**Cystathionine beta-lyase, chloroplastic (At3g57050) in Arabidopsis thaliana**

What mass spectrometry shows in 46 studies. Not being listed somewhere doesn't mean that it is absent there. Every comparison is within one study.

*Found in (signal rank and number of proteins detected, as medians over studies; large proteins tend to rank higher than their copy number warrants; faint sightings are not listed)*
- cultured cells  no. 1200 of 5100 (2 studies, 1100 to 1200)
- rosette  no. 1000 of 3800 (3 studies, 1000 to 1500)
- leaf epidermis  no. 1200 of 3700 (1 study)
- leaf epidermis (Arabidopsis thaliana with Fusarium graminearum)  no. 1200 of 3600 (1 study)
- root  no. 1600 of 5700 (6 studies, 1100 to 3700)
- whole plant  no. 1500 of 4500 (4 studies, 1100 to 2500)
- leaf  no. 1200 of 2800 (11 studies, middle half 1000 to 1300)
- cell suspension culture  no. 1700 of 4800 (1 study)
- seedling  no. 1600 of 4300 (15 studies, middle half 1400 to 1900)
- shoot  no. 1700 of 4400 (5 studies, 1300 to 2100)
- seedling (Arabidopsis thaliana with Actinacidiphila bryophytorum)  no. 1600 of 2400 (1 study)
- seed  no. 3200 of 7800 (1 study)

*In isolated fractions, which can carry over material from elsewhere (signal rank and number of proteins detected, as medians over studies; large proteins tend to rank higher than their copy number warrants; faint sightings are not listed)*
- leaf, ammonium sulfate fraction  no. 360 of 1300 (1 study)
- leaf, chloroplasts  no. 360 of 1400 (1 study)
- hypocotyl, cytosol  no. 820 of 2900 (1 study)

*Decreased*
- phosphate vs phosphate-starved — Arabidopsis thaliana suspension cell cultures — 1.5× (n=4)